**LOC100362366 Small ribosomal subunit protein eS17, Rattus norvegicus [D3ZFA8]**

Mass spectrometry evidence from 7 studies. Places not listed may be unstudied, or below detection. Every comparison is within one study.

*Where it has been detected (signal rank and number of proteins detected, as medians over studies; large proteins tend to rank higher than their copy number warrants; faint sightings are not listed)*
neurointermediate lobe of pituitary	no. 1300 of 7400 (2 studies, 1200 to 1400)
skin	no. 460 of 780 (1 study)
Sertoli cells	no. 1500 of 4400 (1 study)
spermatids	no. 1500 of 4200 (1 study)
hippocampus	no. 2100 of 6500 (2 studies, 1800 to 2300)
spermatocytes	no. 1900 of 4300 (1 study)

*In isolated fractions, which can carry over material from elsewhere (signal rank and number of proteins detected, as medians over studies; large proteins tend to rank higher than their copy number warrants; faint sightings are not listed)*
L6 myoblasts, membranes	no. 140 of 6200 (1 study)

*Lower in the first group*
membrane-enriched fraction of rat L6 myoblast cell line differentiated into myotubes; 3 days of differentiation vs undifferentiated myoblasts: 1.5-fold (n=3)
membrane-enriched fraction of rat L6 myoblast cell line differentiated into myotubes; 7-day myotubes vs undifferentiated myoblasts: 1.6-fold (n=3)